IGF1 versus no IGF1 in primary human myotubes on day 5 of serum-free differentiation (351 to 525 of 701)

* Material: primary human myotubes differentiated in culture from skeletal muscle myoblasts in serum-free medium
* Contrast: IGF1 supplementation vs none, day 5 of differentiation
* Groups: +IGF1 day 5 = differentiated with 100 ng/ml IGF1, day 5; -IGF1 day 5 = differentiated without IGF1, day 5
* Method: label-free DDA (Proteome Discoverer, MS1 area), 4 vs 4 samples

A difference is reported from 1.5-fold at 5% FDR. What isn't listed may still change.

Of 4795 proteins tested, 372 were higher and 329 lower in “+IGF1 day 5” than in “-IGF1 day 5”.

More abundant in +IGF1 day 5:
* Molybdopterin synthase catalytic subunit (MOCS2) [O96007] — 2-fold, 4/4 agree
* Mitogen-activated protein kinase kinase kinase 4 (MAP3K4) [Q9Y6R4] — 2-fold, 4/4 agree
* Threonine--tRNA ligase, mitochondrial (TARS2) [Q9BW92] — 2-fold, 4/4 agree
* Breast cancer anti-estrogen resistance protein 1 (BCAR1) [P56945] — 2-fold, 4/4 agree
* Glycoprotein-N-acetylgalactosamine 3-beta-galactosyltransferase 1 (C1GALT1) [Q9NS00] — 2-fold, 4/4 agree
* Alpha-crystallin B chain (CRYAB) [P02511] — 2-fold, 4/4 agree
* Coiled-coil domain-containing protein 50 (CCDC50) [Q8IVM0] — 2-fold, 4/4 agree
* RNA-binding protein 3 (RBM3) [P98179] — 2-fold, 4/4 agree
* Kinesin-like protein KIF2A (KIF2A) [O00139] — 2-fold, 4/4 agree
* Aminoacyl tRNA synthase complex-interacting multifunctional protein 2 (AIMP2) [Q13155] — 2-fold, 4/4 agree
* Small ribosomal subunit protein eS12 (RPS12) [P25398] — 2-fold, 4/4 agree
* Core-binding factor subunit beta (CBFB) [Q13951] — 2-fold, 4/4 agree
* Carnosine synthase 1 (CARNS1) [A5YM72] — 2-fold, 4/4 agree
* Inositol-3-phosphate synthase 1 (ISYNA1) [Q9NPH2] — 2-fold, 4/4 agree
* Calcineurin B homologous protein 1 (CHP1) [Q99653] — 1.9-fold, 4/4 agree
* Gamma-sarcoglycan (SGCG) [Q13326] — 1.9-fold, 4/4 agree
* Small ribosomal subunit protein bS21m (MRPS21) [P82921] — 1.9-fold, 4/4 agree
* CD276 antigen (CD276) [Q5ZPR3] — 1.9-fold, 4/4 agree
* Coronin-6 (CORO6) [Q6QEF8] — 1.9-fold, 4/4 agree
* Thioredoxin domain-containing protein 9 (TXNDC9) [O14530] — 1.9-fold, 4/4 agree
* Deubiquitinase DESI2 (DESI2) [Q9BSY9] — 1.9-fold, 4/4 agree
* Unconventional myosin-If (MYO1F) [O00160] — 1.9-fold, 2/2 agree
* Signal recognition particle 9 kDa protein (SRP9) [P49458] — 1.9-fold, 4/4 agree
* Sodium-dependent phosphate transporter 2 (SLC20A2) [Q08357] — 1.9-fold, 4/4 agree
* Importin-4 (IPO4) [Q8TEX9] — 1.9-fold, 4/4 agree
* G-protein coupled receptor family C group 5 member B (GPRC5B) [Q9NZH0] — 1.9-fold, 4/4 agree
* Myosin regulatory light polypeptide 9 (MYL9) [P24844] — 1.9-fold, 4/4 agree
* Guanidinoacetate N-methyltransferase (GAMT) [Q14353] — 1.9-fold, 4/4 agree
* Midkine (MDK) [P21741] — 1.9-fold, 4/4 agree
* Hydroxymethylglutaryl-CoA synthase, cytoplasmic (HMGCS1) [Q01581] — 1.9-fold, 4/4 agree
* Galectin-7 (LGALS7) [P47929] — 1.9-fold, 4/4 agree
* Multiple coagulation factor deficiency protein 2 (MCFD2) [Q8NI22] — 1.9-fold, 4/4 agree
* Kelch-like protein 31 (KLHL31) [Q9H511] — 1.9-fold, 4/4 agree
* Prefoldin subunit 6 (PFDN6) [O15212] — 1.9-fold, 4/4 agree
* 26S proteasome non-ATPase regulatory subunit 1 (PSMD1) [Q99460] — 1.9-fold, 4/4 agree
* Multivesicular body subunit 12A (MVB12A) [Q96EY5] — 1.9-fold, 4/4 agree
* Stromal interaction molecule 2 (STIM2) [Q9P246] — 1.9-fold, 3/3 agree
* ATP-citrate synthase (ACLY) [P53396] — 1.9-fold, 4/4 agree
* Cell division cycle protein 23 homolog (CDC23) [Q9UJX2] — 1.9-fold, 4/4 agree
* Adapter SH3BGRL (SH3BGRL) [O75368] — 1.9-fold, 4/4 agree
* Eukaryotic translation initiation factor 5A-1 (EIF5A) [P63241] — 1.9-fold, 4/4 agree
* Myosin-6 (MYH6) [P13533] — 1.9-fold, 4/4 agree
* Acylphosphatase-2 (ACYP2) [P14621] — 1.9-fold, 3/3 agree
* Acetyl-CoA acetyltransferase, cytosolic (ACAT2) [Q9BWD1] — 1.9-fold, 4/4 agree
* Serine/threonine-protein phosphatase 6 regulatory ankyrin repeat subunit B (ANKRD44) [Q8N8A2] — 1.9-fold, 4/4 agree
* Reticulon-2 (RTN2) [O75298] — 1.9-fold, 4/4 agree
* 7-dehydrocholesterol reductase (DHCR7) [Q9UBM7] — 1.8-fold, 4/4 agree
* Galectin-1 (LGALS1) [P09382] — 1.8-fold, 4/4 agree
* Methylsterol monooxygenase 1 (MSMO1) [Q15800] — 1.8-fold, 4/4 agree
* Myosin-8 (MYH8) [P13535] — 1.8-fold, 4/4 agree
* Protein CDV3 homolog (CDV3) [Q9UKY7] — 1.8-fold, 4/4 agree
* La-related protein 4 (LARP4) [Q71RC2] — 1.8-fold, 4/4 agree
* Insulin-like growth factor-binding protein 7 (IGFBP7) [Q16270] — 1.8-fold, 4/4 agree
* Translationally-controlled tumor protein (TPT1) [P13693] — 1.8-fold, 4/4 agree
* E3 ubiquitin-protein ligase RNF123 (RNF123) [Q5XPI4] — 1.8-fold, 4/4 agree
* Glutathione peroxidase 7 (GPX7) [Q96SL4] — 1.8-fold, 4/4 agree
* Growth factor receptor-bound protein 2 (GRB2) [P62993] — 1.8-fold, 4/4 agree
* D-glutamate cyclase, mitochondrial (DGLUCY) [Q7Z3D6] — 1.8-fold, 4/4 agree
* Regulatory solute carrier protein family 1 member 1 (RSC1A1) [Q92681] — 1.8-fold, 4/4 agree
* Adenylate kinase isoenzyme 1 (AK1) [P00568] — 1.8-fold, 4/4 agree
* TSC22 domain family protein 2 (TSC22D2) [O75157] — 1.8-fold, 4/4 agree
* 26S proteasome non-ATPase regulatory subunit 9 (PSMD9) [O00233] — 1.8-fold, 4/4 agree
* DnaJ homolog subfamily B member 6 (DNAJB6) [O75190] — 1.8-fold, 4/4 agree
* Adenosine 5'-monophosphoramidase HINT1 (HINT1) [P49773] — 1.8-fold, 4/4 agree
* Myotrophin (MTPN) [P58546] — 1.8-fold, 4/4 agree
* Drebrin-like protein (DBNL) [Q9UJU6] — 1.8-fold, 4/4 agree
* Glycogen synthase kinase-3 beta (GSK3B) [P49841] — 1.8-fold, 4/4 agree
* 10 kDa heat shock protein, mitochondrial (HSPE1) [P61604] — 1.8-fold, 4/4 agree
* Corrinoid adenosyltransferase MMAB (MMAB) [Q96EY8] — 1.8-fold, 4/4 agree
* Myosin light chain 5 (MYL5) [Q02045] — 1.8-fold, 4/4 agree
* F-box only protein 30 (FBXO30) [Q8TB52] — 1.8-fold, 4/4 agree
* Large ribosomal subunit protein eL29 (RPL29) [P47914] — 1.8-fold, 4/4 agree
* TRPM8 channel-associated factor 1 (TCAF1) [Q9Y4C2] — 1.8-fold, 4/4 agree
* Destrin (DSTN) [P60981] — 1.7-fold, 4/4 agree
* H(+)/Cl(-) exchange transporter 5 (CLCN5) [P51795] — 1.7-fold, 4/4 agree
* ATP synthase F(1) complex subunit delta, mitochondrial (ATP5F1D) [P30049] — 1.7-fold, 3/3 agree
* Ubiquitin-conjugating enzyme E2 G1 (UBE2G1) [P62253] — 1.7-fold, 4/4 agree
* Tubulin-specific chaperone A (TBCA) [O75347] — 1.7-fold, 4/4 agree
* LIM and calponin homology domains-containing protein 1 (LIMCH1) [Q9UPQ0] — 1.7-fold, 4/4 agree
* Cell adhesion molecule 2 (CADM2) [Q8N3J6] — 1.7-fold, 4/4 agree
* Voltage-dependent calcium channel gamma-1 subunit (CACNG1) [Q06432] — 1.7-fold, 4/4 agree
* [F-actin]-monooxygenase MICAL3 (MICAL3) [Q7RTP6] — 1.7-fold, 4/4 agree
* Tropomyosin alpha-1 chain (TPM1) [P09493] — 1.7-fold, 4/4 agree
* Prefoldin subunit 2 (PFDN2) [Q9UHV9] — 1.7-fold, 4/4 agree
* Isopentenyl-diphosphate Delta-isomerase 1 (IDI1) [Q13907] — 1.7-fold, 4/4 agree
* V-type proton ATPase subunit F (ATP6V1F) [Q16864] — 1.7-fold, 4/4 agree
* Oxidized purine nucleoside triphosphate hydrolase (NUDT1) [P36639] — 1.7-fold, 4/4 agree
* ATP synthase peripheral stalk subunit d, mitochondrial (ATP5PD) [O75947] — 1.7-fold, 4/4 agree

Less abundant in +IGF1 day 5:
* N-acetylglucosamine-6-phosphate deacetylase (AMDHD2) [Q9Y303] — 1.8-fold, 4/4 agree
* Adaptin ear-binding coat-associated protein 2 (NECAP2) [Q9NVZ3] — 1.8-fold, 4/4 agree
* Crooked neck-like protein 1 (CRNKL1) [Q9BZJ0] — 1.8-fold, 4/4 agree
* Gamma-interferon-inducible protein 16 (IFI16) [Q16666] — 1.8-fold, 4/4 agree
* Neprilysin (MME) [P08473] — 1.8-fold, 4/4 agree
* UBX domain-containing protein 7 (UBXN7) [O94888] — 1.7-fold, 4/4 agree
* CD44 antigen (CD44) [P16070] — 1.7-fold, 4/4 agree
* Proton-coupled zinc antiporter SLC30A9, mitochondrial (SLC30A9) [Q6PML9] — 1.7-fold, 3/3 agree
* Lambda-crystallin homolog (CRYL1) [Q9Y2S2] — 1.7-fold, 4/4 agree
* Glucose 1,6-bisphosphate synthase (PGM2L1) [Q6PCE3] — 1.7-fold, 4/4 agree
* CYFIP-related Rac1 interactor A (CYRIA) [Q9H0Q0] — 1.7-fold, 4/4 agree
* Prothymosin alpha (PTMA) [P06454] — 1.7-fold, 4/4 agree
* COMM domain-containing protein 7 (COMMD7) [Q86VX2] — 1.7-fold, 4/4 agree
* Actin, cytoplasmic 2 (ACTG1) [P63261] — 1.7-fold, 4/4 agree
* Phospholipid hydroperoxide glutathione peroxidase GPX4 (GPX4) [P36969] — 1.7-fold, 4/4 agree
* Axin interactor, dorsalization-associated protein (AIDA) [Q96BJ3] — 1.7-fold, 4/4 agree
* Histone H4 (H4C1) [P62805] — 1.7-fold, 4/4 agree
* Histone H3.1 (H3C1) [P68431] — 1.7-fold, 4/4 agree
* Glypican-6 (GPC6) [Q9Y625] — 1.7-fold, 4/4 agree
* ATP-binding cassette sub-family B member 10, mitochondrial (ABCB10) [Q9NRK6] — 1.7-fold, 4/4 agree
* Histone H1.5 (H1-5) [P16401] — 1.7-fold, 4/4 agree
* Myb-binding protein 1A (MYBBP1A) [Q9BQG0] — 1.7-fold, 4/4 agree
* Transcriptional repressor protein YY1 (YY1) [P25490] — 1.7-fold, 4/4 agree
* FYVE, RhoGEF and PH domain-containing protein 4 (FGD4) [Q96M96] — 1.7-fold, 4/4 agree
* DBIRD complex subunit ZNF326 (ZNF326) [Q5BKZ1] — 1.7-fold, 4/4 agree
* Core histone macro-H2A.2 (MACROH2A2) [Q9P0M6] — 1.7-fold, 4/4 agree
* NEDD8-activating enzyme E1 regulatory subunit (NAE1) [Q13564] — 1.7-fold, 4/4 agree
* Collagen triple helix repeat-containing protein 1 (CTHRC1) [Q96CG8] — 1.7-fold, 4/4 agree
* Heme oxygenase 1 (HMOX1) [P09601] — 1.7-fold, 4/4 agree
* Protein DEK (DEK) [P35659] — 1.7-fold, 4/4 agree
* Beta-hexosaminidase subunit alpha (HEXA) [P06865] — 1.7-fold, 4/4 agree
* Raftlin (RFTN1) [Q14699] — 1.7-fold, 4/4 agree
* Endosialin (CD248) [Q9HCU0] — 1.7-fold, 4/4 agree
* Syntenin-1 (SDCBP) [O00560] — 1.7-fold, 4/4 agree
* Unconventional myosin-Id (MYO1D) [O94832] — 1.7-fold, 4/4 agree
* Double-stranded RNA-specific adenosine deaminase (ADAR) [P55265] — 1.7-fold, 4/4 agree
* Histone H3.2 (H3C15) [Q71DI3] — 1.7-fold, 4/4 agree
* Dipeptidyl peptidase 1 (CTSC) [P53634] — 1.7-fold, 4/4 agree
* Growth/differentiation factor 15 (GDF15) [Q99988] — 1.7-fold, 4/4 agree
* Cytochrome c oxidase subunit NDUFA4 (NDUFA4) [O00483] — 1.7-fold, 4/4 agree
* C-terminal-binding protein 2 (CTBP2) [P56545] — 1.7-fold, 4/4 agree
* Phosphatidylinositol-3-phosphate phosphatase MTMR1 (MTMR1) [Q13613] — 1.7-fold, 4/4 agree
* Protein FAM91A1 (FAM91A1) [Q658Y4] — 1.7-fold, 4/4 agree
* Procollagen galactosyltransferase 2 (COLGALT2) [Q8IYK4] — 1.7-fold, 4/4 agree
* Nuclear pore complex protein Nup85 (NUP85) [Q9BW27] — 1.7-fold, 4/4 agree
* Actin, cytoplasmic 1 (ACTB) [P60709] — 1.7-fold, 4/4 agree
* Large ribosomal subunit protein mL62 (MRPL58) [Q14197] — 1.7-fold, 4/4 agree
* Guanine nucleotide-binding protein G(I)/G(S)/G(O) subunit gamma-12 (GNG12) [Q9UBI6] — 1.7-fold, 4/4 agree
* N(G),N(G)-dimethylarginine dimethylaminohydrolase 1 (DDAH1) [O94760] — 1.7-fold, 4/4 agree
* Galactose-1-phosphate uridylyltransferase (GALT) [P07902] — 1.7-fold, 4/4 agree
* Arsenite methyltransferase (AS3MT) [Q9HBK9] — 1.7-fold, 4/4 agree
* Magnesium-dependent phosphatase 1 (MDP1) [Q86V88] — 1.7-fold, 4/4 agree
* CDP-diacylglycerol--inositol 3-phosphatidyltransferase (CDIPT) [O14735] — 1.7-fold, 4/4 agree
* Heterogeneous nuclear ribonucleoprotein L-like (HNRNPLL) [Q8WVV9] — 1.7-fold, 4/4 agree
* Septin-7 (SEPTIN7) [Q16181] — 1.6-fold, 4/4 agree
* Serine/threonine-protein phosphatase 4 regulatory subunit 1 (PPP4R1) [Q8TF05] — 1.6-fold, 4/4 agree
* Peptidylprolyl isomerase domain and WD repeat-containing protein 1 (PPWD1) [Q96BP3] — 1.6-fold, 4/4 agree
* Serine/threonine-protein kinase D1 (PRKD1) [Q15139] — 1.6-fold, 4/4 agree
* Pleckstrin homology domain-containing family O member 2 (PLEKHO2) [Q8TD55] — 1.6-fold, 4/4 agree
* Protein XRP2 (RP2) [O75695] — 1.6-fold, 4/4 agree
* Mothers against decapentaplegic homolog 4 (SMAD4) [Q13485] — 1.6-fold, 4/4 agree
* Methyl-CpG-binding protein 2 (MECP2) [P51608] — 1.6-fold, 4/4 agree
* Reticulon-1 (RTN1) [Q16799] — 1.6-fold, 4/4 agree
* Exportin-2 (CSE1L) [P55060] — 1.6-fold, 4/4 agree
* WD repeat-containing protein 5 (WDR5) [P61964] — 1.6-fold, 4/4 agree
* Sorting nexin-18 (SNX18) [Q96RF0] — 1.6-fold, 4/4 agree
* Hexokinase-1 (HK1) [P19367] — 1.6-fold, 4/4 agree
* Brain acid soluble protein 1 (BASP1) [P80723] — 1.6-fold, 4/4 agree
* Phospholysine phosphohistidine inorganic pyrophosphate phosphatase (LHPP) [Q9H008] — 1.6-fold, 4/4 agree
* La-related protein 7 (LARP7) [Q4G0J3] — 1.6-fold, 4/4 agree
* Filamin-B (FLNB) [O75369] — 1.6-fold, 4/4 agree
* Non-histone chromosomal protein HMG-14 (HMGN1) [P05114] — 1.6-fold, 4/4 agree
* Bromodomain-containing protein 3 (BRD3) [Q15059] — 1.6-fold, 4/4 agree
* Ribonucleoprotein PTB-binding 1 (RAVER1) [Q8IY67] — 1.6-fold, 4/4 agree
* Thrombospondin-1 (THBS1) [P07996] — 1.6-fold, 4/4 agree
* Lysosomal Pro-X carboxypeptidase (PRCP) [P42785] — 1.6-fold, 4/4 agree
* Myosin-13 (MYH13) [Q9UKX3] — 1.6-fold, 4/4 agree
* Tricarboxylate transport protein, mitochondrial (SLC25A1) [P53007] — 1.6-fold, 4/4 agree
* Glutamate dehydrogenase 1, mitochondrial (GLUD1) [P00367] — 1.6-fold, 4/4 agree
* PRKC apoptosis WT1 regulator protein (PAWR) [Q96IZ0] — 1.6-fold, 4/4 agree
* Rab GDP dissociation inhibitor alpha (GDI1) [P31150] — 1.6-fold, 4/4 agree
* CD166 antigen (ALCAM) [Q13740] — 1.6-fold, 4/4 agree
* Inactive tyrosine-protein kinase PEAK1 (PEAK1) [Q9H792] — 1.6-fold, 4/4 agree
* Sodium/potassium-transporting ATPase subunit beta-1 (ATP1B1) [P05026] — 1.6-fold, 4/4 agree
* Transmembrane glycoprotein NMB (GPNMB) [Q14956] — 1.6-fold, 4/4 agree
* Coactosin-like protein (COTL1) [Q14019] — 1.6-fold, 4/4 agree
* Testin (TES) [Q9UGI8] — 1.6-fold, 4/4 agree